Synaptic vesicle membrane protein VAT-1 homolog (Vat1), Mus musculus (entries 1 to 291 of 582)

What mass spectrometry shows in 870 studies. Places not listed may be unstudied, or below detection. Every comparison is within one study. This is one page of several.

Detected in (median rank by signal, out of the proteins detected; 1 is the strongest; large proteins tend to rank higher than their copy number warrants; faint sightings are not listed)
* nucleus pulposus [no. 30 of 4300 (1 study)]
* Hoxb8-derived macrophages [no. 50 of 5100 (2 studies, 43 to 56)]
* peritoneal mast cells [no. 49 of 4700 (1 study)]
* macrophages [no. 56 of 5500 (2 studies, 43 to 68)]
* mast cells [no. 66 of 6600 (1 study)]
* mini-oocytes [no. 68 of 6000 (1 study)]
* C2C12 cells [no. 80 of 6100 (2 studies, 60 to 100)]
* GT1-7 cells [no. 66 of 3700 (1 study)]
* liver endothelial cells [no. 73 of 4100 (1 study)]
* gonadal white adipocytes [no. 110 of 7600 (1 study)]
* alveolar macrophages [no. 87 of 4000 (1 study)]
* IMG microglial cells [no. 130 of 7700 (2 studies, 73 to 180)]
* bone marrow-derived macrophages [no. 99 of 3600 (13 studies, middle half 72 to 110)]
* late 2-cell embryo [no. 120 of 5200 (2 studies, 86 to 160)]
* lymph node fibroblastic reticular cells [no. 93 of 2800 (1 study)]
* pancreatic islets [no. 140 of 5500 (7 studies, 72 to 330)]
* late 1-cell embryo [no. 140 of 5200 (2 studies, 84 to 190)]
* pulmonary artery smooth muscle cells [no. 96 of 2200 (1 study)]
* hepatoma cells [no. 190 of 8600 (1 study)]
* bone marrow-derived macrophages (Mus musculus with Mycobacterium avium) [no. 97 of 2100 (1 study)]
* bEnd.3 cells [no. 160 of 5300 (2 studies, 120 to 200)]
* sciatic nerve [no. 160 of 5500 (6 studies, 130 to 220)]
* cancer-associated fibroblasts [no. 170 of 5500 (1 study)]
* MII oocytes [no. 170 of 5200 (3 studies, 91 to 280)]
* cultured microglia [no. 210 of 7000 (1 study)]
* Neuro-2a cells [no. 190 of 5200 (4 studies, 140 to 270)]
* cortical thymic epithelial cells [no. 140 of 2900 (1 study)]
* C2C12 myotubes [no. 170 of 3700 (4 studies, 110 to 680)]
* tenocytes [no. 220 of 6200 (1 study)]
* periodontal ligament [no. 64 of 500 (1 study)]
* preosteoclasts [no. 210 of 5600 (1 study)]
* paw skin [no. 240 of 6900 (2 studies, 240 to 250)]
* lung [no. 220 of 5000 (22 studies, middle half 170 to 410)]
* BV-2 cells [no. 240 of 6000 (5 studies, 170 to 630)]
* brain endothelial cells [no. 170 of 3100 (7 studies, 67 to 450)]
* suprachiasmatic nucleus [no. 120 of 1500 (1 study)]
* liver-recruited macrophages [no. 230 of 4600 (1 study)]
* immortalized bone marrow-derived macrophages [no. 210 of 3900 (4 studies, 190 to 320)]
* 3T3-L1 adipocytes [no. 190 of 3000 (1 study)]
* glomerulus [no. 230 of 4200 (5 studies, 190 to 1100)]
* N9 microglia [no. 290 of 6300 (1 study)]
* calvarial osteoblasts [no. 260 of 4800 (1 study)]
* ventral tegmental area [no. 220 of 3200 (1 study)]
* lung endothelial cells [no. 120 of 900 (1 study)]
* pericytes [no. 280 of 5000 (1 study)]
* bone marrow-derived dendritic cells (Mus musculus with Murine coronavirus) [no. 200 of 2600 (1 study)]
* NIH-3T3 cells [no. 260 of 4300 (9 studies, middle half 170 to 460)]
* peripheral nerve [no. 220 of 2900 (1 study)]
* pluripotent stem cells [no. 340 of 7000 (1 study)]
* full-grown oocytes [no. 230 of 3200 (2 studies, 150 to 310)]
* TtT/GF cells [no. 180 of 2000 (1 study)]
* liver sinusoidal endothelial cells [no. 330 of 6500 (1 study)]
* thoracic aorta [no. 280 of 4400 (2 studies, 230 to 330)]
* hippocampal neurons [no. 360 of 7300 (2 studies, 340 to 380)]
* RAW264.7 cells [no. 270 of 3800 (6 studies, 160 to 580)]
* astrocytes [no. 370 of 6800 (2 studies, 150 to 580)]
* bone marrow-derived dendritic cells [no. 240 of 2900 (2 studies, 190 to 280)]
* iKras PDAC cells [no. 320 of 5100 (1 study)]
* hypothalamus [no. 280 of 3900 (9 studies, middle half 230 to 400)]
* KPK cells [no. 270 of 3700 (1 study)]
* hematopoietic stem cells [no. 320 of 4900 (2 studies, 300 to 340)]
* lung neutrophils [no. 290 of 4000 (2 studies, 200 to 380)]
* lineage-negative bone marrow cells [no. 290 of 4000 (1 study)]
* adipose tissue [no. 380 of 6500 (1 study)]
* cardiac endothelial cells [no. 220 of 2100 (1 study)]
* stomach [no. 420 of 7700 (3 studies, 310 to 440)]
* C2C12 myoblasts [no. 200 of 1700 (1 study)]
* skin fibroblasts [no. 360 of 5400 (1 study)]
* B16-F10 cells [no. 430 of 7400 (1 study)]
* sublingual gland [no. 310 of 3900 (1 study)]
* brainstem [no. 360 of 5000 (2 studies, 340 to 380)]
* glomeruli [no. 510 of 9700 (1 study)]
* immortalized macrophages [no. 310 of 3400 (2 studies, 180 to 430)]
* tendon [no. 280 of 3000 (2 studies, 250 to 320)]
* subcutaneous adipose tissue [no. 420 of 6200 (2 studies, 330 to 500)]
* pancreatic ductal adenocarcinoma xenograft (Homo sapiens with Mus musculus) [no. 280 of 2800 (1 study)]
* spinal cord [no. 310 of 3300 (6 studies, 220 to 460)]
* subcutaneous white adipose tissue [no. 420 of 6100 (3 studies, 330 to 460)]
* aortic arch [no. 230 of 1700 (3 studies, 170 to 330)]
* Y1 cells [no. 320 of 3400 (1 study)]
* Hepa 1-6 cells [no. 440 of 6100 (2 studies, 310 to 560)]
* reprogrammed hepatocytes [no. 340 of 3800 (1 study)]
* submandibular gland [no. 350 of 3900 (1 study)]
* mixed forebrain culture [no. 330 of 3300 (1 study)]
* small cell lung cancer cells [no. 440 of 5700 (1 study)]
* KP-1 cells [no. 350 of 3600 (1 study)]
* MEF cells [no. 420 of 5100 (1 study)]
* oocytes [no. 260 of 2000 (8 studies, middle half 210 to 310)]
* germinal vesicle oocytes [no. 360 of 3800 (2 studies, 170 to 540)]
* large intestine [no. 500 of 7300 (1 study)]
* bone marrow neutrophils [no. 360 of 3700 (4 studies, 170 to 730)]
* lung fibroblasts [no. 500 of 7100 (1 study)]
* visceral adipose tissue [no. 480 of 6300 (2 studies, 240 to 720)]
* MC3T3 cells [no. 130 of 480 (1 study)]
* ear dermis [no. 270 of 2000 (1 study)]
* aortic root [no. 300 of 2400 (1 study)]
* superior mesenteric artery [no. 310 of 2400 (1 study)]
* thymus [no. 550 of 7800 (3 studies, 530 to 1600)]
* monocytic MDSCs [no. 270 of 1900 (1 study)]
* kidney glomerulus [no. 600 of 8800 (1 study)]
* glomerular endothelial cells [no. 400 of 4000 (1 study)]
* skin [no. 330 of 2600 (4 studies, 230 to 430)]
* Hoxb8 progenitor cells [no. 450 of 4800 (1 study)]
* jejunum [no. 480 of 5400 (3 studies, 480 to 580)]
* gonadal adipose tissue [no. 520 of 6400 (1 study)]
* back skin dermis [no. 290 of 1900 (1 study)]
* dorsal root ganglion [no. 600 of 7900 (3 studies, 290 to 630)]
* olfactory bulb [no. 410 of 3600 (3 studies, 380 to 960)]
* intestine [no. 530 of 6000 (4 studies, 110 to 1700)]
* pancreatic cancer cells [no. 570 of 7100 (1 study)]
* embryonic cerebral cortex [no. 530 of 6200 (2 studies, 240 to 830)]
* 4-cell embryo [no. 280 of 1700 (4 studies, 100 to 480)]
* aorta [no. 360 of 2800 (6 studies, 250 to 730)]
* embryonic fibroblasts [no. 470 of 4800 (26 studies, middle half 220 to 680)]
* cultured hippocampal neurons [no. 460 of 4400 (1 study)]
* cornea [no. 220 of 1000 (2 studies, 97 to 340)]
* small intestine epithelium [no. 450 of 4200 (2 studies, 280 to 620)]
* B16 cells [no. 520 of 5600 (1 study)]
* small intestine [no. 500 of 5200 (3 studies, 240 to 530)]
* forepaw [no. 420 of 3500 (1 study)]
* circle of Willis [no. 450 of 4000 (1 study)]
* tear fluid [no. 260 of 1300 (2 studies, 220 to 300)]
* ovary [no. 600 of 6900 (2 studies, 500 to 700)]
* neuroblastoma tumor [no. 660 of 8200 (2 studies, 570 to 750)]
* kidney (Mus musculus with Mouse kidney parvovirus) [no. 330 of 2100 (1 study)]
* intestinal crypts [no. 450 of 3800 (2 studies, 430 to 470)]
* back skin [no. 440 of 3600 (1 study)]
* 8-cell embryo [no. 320 of 1900 (4 studies, 120 to 550)]
* cortical astrocytes [no. 600 of 6500 (1 study)]
* pancreas [no. 390 of 2700 (5 studies, 150 to 920)]
* podocytes [no. 560 of 5500 (2 studies, 320 to 800)]
* blastocyst [no. 500 of 4400 (3 studies, 480 to 1700)]
* CLU177 cells [no. 490 of 4100 (1 study)]
* splenic red pulp macrophages [no. 610 of 6400 (1 study)]
* spinal cord macrophages [no. 700 of 8400 (1 study)]
* primary neurons [no. 550 of 5000 (2 studies, 530 to 560)]
* small mesenteric artery [no. 250 of 1100 (1 study)]
* hepatocellular carcinoma tumor [no. 260 of 1100 (1 study)]
* proximal colon [no. 600 of 5900 (1 study)]
* E0771 cells [no. 610 of 6000 (1 study)]
* MPC3 cells [no. 400 of 2500 (1 study)]
* lung tumor [no. 570 of 5000 (2 studies, 350 to 780)]
* spleen [no. 650 of 6300 (12 studies, middle half 310 to 930)]
* dentate gyrus [no. 510 of 3800 (2 studies, 490 to 520)]
* fibroblasts [no. 660 of 6400 (2 studies, 410 to 900)]
* AML12 cells [no. 530 of 4100 (3 studies, 440 to 860)]
* intestinal epithelial cells [no. 710 of 7300 (1 study)]
* middle cerebral artery [no. 270 of 1100 (1 study)]
* 1-cell embryo [no. 370 of 2000 (2 studies, 260 to 490)]
* 2-cell embryo [no. 360 of 1800 (2 studies, 290 to 430)]
* peritoneal macrophages [no. 690 of 6800 (1 study)]
* LM3 cells [no. 640 of 5800 (1 study)]
* bone marrow [no. 430 of 2600 (5 studies, 270 to 1200)]
* cecum [no. 550 of 4200 (1 study)]
* spermatogonia [no. 660 of 5900 (2 studies, 570 to 740)]
* epididymal white adipose tissue [no. 600 of 4800 (5 studies, 330 to 850)]
* muscle-tendon junction [no. 510 of 3400 (1 study)]
* Paneth cells [no. 590 of 4600 (1 study)]
* kidney medullary cells [no. 570 of 4200 (1 study)]
* neocortex [no. 630 of 5100 (1 study)]
* colon [no. 510 of 3300 (12 studies, middle half 480 to 570)]
* hematopoietic progenitor cells [no. 720 of 6600 (1 study)]
* CGR8 cells [no. 690 of 6000 (1 study)]
* gastruloids [no. 640 of 5000 (1 study)]
* prostate [no. 510 of 3100 (2 studies, 480 to 530)]
* spermatocytes [no. 780 of 7000 (1 study)]
* Paneth cells (Mus musculus with Salmonella enterica) [no. 630 of 4600 (1 study)]
* distal colon [no. 720 of 6000 (1 study)]
* skeletal muscle endothelial cells [no. 270 of 810 (1 study)]
* cortical neurons [no. 660 of 4900 (9 studies, middle half 500 to 800)]
* cardiac outflow tract [no. 760 of 6200 (1 study)]
* corpus callosum [no. 690 of 5100 (2 studies, 650 to 730)]
* granulosa cells [no. 550 of 3200 (1 study)]
* testis [no. 740 of 5500 (8 studies, middle half 340 to 840)]
* striatum [no. 690 of 4700 (11 studies, middle half 620 to 970)]
* ventral mesencephalon [no. 380 of 1500 (1 study)]
* peritoneal exudate cells [no. 690 of 4700 (1 study)]
* CT26 cells [no. 460 of 2100 (1 study)]
* morula [no. 580 of 3300 (3 studies, 170 to 850)]
* seminal vesicle [no. 240 of 560 (1 study)]
* leukemia stem cells [no. 800 of 6100 (2 studies, 700 to 900)]
* calvaria [no. 700 of 4600 (1 study)]
* LLC cells [no. 770 of 5500 (1 study)]
* lens fiber cells [no. 500 of 2300 (1 study)]
* forebrain [no. 720 of 4700 (2 studies, 700 to 740)]
* medial forebrain bundle [no. 410 of 1500 (1 study)]
* saliva [no. 550 of 2700 (1 study)]
* intestinal organoids [no. 720 of 4600 (3 studies, 490 to 870)]
* cochlea [no. 380 of 1300 (1 study)]
* ascites [no. 410 of 1500 (2 studies, 270 to 550)]
* Hoxb8-derived neutrophils [no. 680 of 3900 (1 study)]
* cortical cultures [no. 560 of 2700 (2 studies, 340 to 780)]
* blood myeloid cells [no. 850 of 6000 (1 study)]
* frontal cortex [no. 810 of 5400 (2 studies, 540 to 1100)]
* blood basophils [no. 680 of 3700 (1 study)]
* RAW264.7 cells (Mus musculus with Streptococcus suis) [no. 600 of 2800 (1 study)]
* muscle stem cells [no. 870 of 5900 (2 studies, 500 to 1200)]
* brain [no. 800 of 5000 (43 studies, middle half 580 to 1000)]
* nucleus accumbens [no. 470 of 1700 (4 studies, 400 to 560)]
* abscess interface (Mus musculus with Staphylococcus aureus) [no. 540 of 2200 (1 study)]
* oocytes and preimplantation embryos [no. 590 of 2600 (1 study)]
* synovial fluid [no. 520 of 2000 (1 study)]
* forearm bone [no. 940 of 6400 (1 study)]
* cortical cultures (Mus musculus with Human alphaherpesvirus 1) [no. 760 of 4100 (1 study)]
* Pfa1 cells [no. 760 of 4100 (1 study)]
* RIL-175 cells [no. 540 of 1900 (1 study)]
* cerebellum [no. 730 of 3500 (12 studies, middle half 600 to 1400)]
* mIMCD-3 cells [no. 880 of 5100 (2 studies, 580 to 1200)]
* pelvis [no. 980 of 6100 (1 study)]
* lung adenocarcinoma cells [no. 940 of 5500 (1 study)]
* metaphase II oocytes [no. 520 of 1600 (1 study)]
* cornea (Mus musculus with Homo sapiens) [no. 370 of 830 (1 study)]
* embryo [no. 950 of 5400 (2 studies, 120 to 1800)]
* neural progenitor cells [no. 890 of 4600 (2 studies, 830 to 940)]
* neural retina [no. 1000 of 6200 (2 studies, 1000 to 1100)]
* mesangial cells [no. 780 of 3500 (1 study)]
* thalamus [no. 960 of 5200 (2 studies, 680 to 1200)]
* Ba/F3 cells [no. 940 of 4900 (3 studies, 910 to 1000)]
* gastric epithelial cells [no. 890 of 4400 (1 study)]
* soleus muscle [no. 880 of 4200 (7 studies, 480 to 1400)]
* cortex [no. 890 of 4200 (3 studies, 460 to 1000)]
* preMegE bone marrow progenitors [no. 900 of 4200 (1 study)]
* EpH4 cells [no. 590 of 1800 (1 study)]
* ML-1 cells [no. 1200 of 7000 (1 study)]
* lacrimal gland [no. 540 of 1500 (1 study)]
* femur [no. 870 of 3700 (2 studies, 730 to 1000)]
* NSC-34 cells [no. 1100 of 6300 (1 study)]
* blood progenitor cells [no. 1300 of 8300 (1 study)]
* brown adipose tissue [no. 950 of 4300 (11 studies, middle half 860 to 1100)]
* alveolar type 2 cells [no. 880 of 3700 (1 study)]
* microglia [no. 1100 of 5200 (9 studies, middle half 840 to 1300)]
* embryo head [no. 1300 of 7400 (1 study)]
* lens [no. 810 of 3100 (2 studies, 700 to 920)]
* embryonic stem cells [no. 1000 of 4900 (26 studies, middle half 690 to 1200)]
* right atrium [no. 1100 of 5500 (2 studies, 660 to 1600)]
* sperm [no. 980 of 4200 (3 studies, 540 to 1100)]
* primary myoblasts [no. 1100 of 5000 (2 studies, 960 to 1200)]
* medial prefrontal cortex [no. 750 of 2400 (1 study)]
* skeletal muscle [no. 900 of 3500 (14 studies, middle half 750 to 1300)]
* colon epithelial cells [no. 1100 of 4700 (5 studies, 960 to 2500)]
* rectus femoris muscle [no. 810 of 2700 (1 study)]
* kidney [no. 1100 of 5100 (27 studies, middle half 880 to 1300)]
* ileum [no. 630 of 1600 (3 studies, 570 to 640)]
* hippocampal slice culture [no. 680 of 1800 (1 study)]
* extensor digitorum longus muscle [no. 950 of 3400 (2 studies, 920 to 980)]
* cortical projection neurons [no. 620 of 1400 (1 study)]
* Hoxb8-FL cells [no. 840 of 2600 (1 study)]
* colon epithelium (Mus musculus with Citrobacter rodentium) [no. 1300 of 6300 (1 study)]
* cortical GFP-negative cells [no. 1000 of 3900 (2 studies, 690 to 1400)]
* bronchoalveolar lavage fluid [no. 720 of 1900 (2 studies, 630 to 810)]
* pancreatic cancer organoids [no. 1200 of 5100 (1 study)]
* retina [no. 1100 of 4400 (13 studies, middle half 990 to 1400)]
* cecal submucosal edema [no. 760 of 2100 (1 study)]
* heart endothelial cells [no. 490 of 820 (1 study)]
* MIN6 cells [no. 1300 of 5600 (2 studies)]
* blood serum [no. 520 of 950 (2 studies, 410 to 640)]
* left atrium [no. 1200 of 5300 (2 studies, 860 to 1600)]
* fetal liver HSPCs [no. 1100 of 3800 (1 study)]
* cortico-hippocampal neurons [no. 1100 of 3800 (1 study)]
* hippocampus [no. 1100 of 4300 (41 studies, middle half 780 to 1400)]
* renal proximal tubule cells [no. 790 of 2000 (1 study)]
* blood plasma [no. 560 of 1000 (6 studies, 290 to 920)]
* tibialis anterior muscle [no. 960 of 3000 (1 study)]
* round spermatids [no. 1400 of 6100 (2 studies, 1300 to 1400)]
* muscle [no. 1100 of 3500 (2 studies, 790 to 1300)]
* lung tumor-derived cells [no. 770 of 1800 (1 study)]
* mammary tumor cells [no. 960 of 2800 (2 studies, 710 to 1200)]
* cerebral cortex [no. 1300 of 4800 (14 studies, middle half 690 to 1600)]
* spinal cord neural stem cells [no. 1300 of 5400 (1 study)]
* LSK hematopoietic stem and progenitor cells [no. 740 of 1500 (1 study)]
* kidney abscess (Mus musculus with Staphylococcus aureus) [no. 860 of 2100 (1 study)]
* left ventricle [no. 1300 of 4900 (4 studies, 1000 to 2200)]
* colon (Mus musculus with Citrobacter rodentium) [no. 1300 of 4700 (1 study)]
* gonadal white adipose tissue [no. 620 of 1000 (1 study)]
* right ventricle [no. 1300 of 4900 (3 studies, 1000 to 2300)]
* prefrontal cortex [no. 1400 of 5600 (4 studies, 950 to 2200)]
* Purkinje cells [no. 990 of 2600 (1 study)]
* caudate putamen [no. 750 of 1500 (1 study)]
* heart [no. 1200 of 3800 (30 studies, middle half 940 to 1500)]
* quadriceps muscle [no. 1400 of 4700 (2 studies, 1000 to 1700)]
* flexor digitorum brevis muscle [no. 810 of 1700 (1 study)]
* liver [no. 1400 of 4800 (85 studies, middle half 1100 to 1600)]
* cortical neurons (Mus musculus with West Nile virus) [no. 1400 of 4800 (1 study)]
* kidney cortex [no. 860 of 1700 (2 studies, 830 to 890)]
* gastrocnemius muscle [no. 1200 of 3400 (5 studies, 770 to 1700)]
* Th2 cells [no. 1800 of 7200 (2 studies, 1200 to 2300)]
* B cells [no. 1700 of 6800 (2 studies, 1200 to 2300)]
* trachea [no. 760 of 1300 (1 study)]
* pancreatic epithelial cells [no. 1600 of 5400 (1 study)]
* hepatocytes [no. 1700 of 6600 (3 studies, 1200 to 1900)]
* AML cells [no. 1600 of 5600 (1 study)]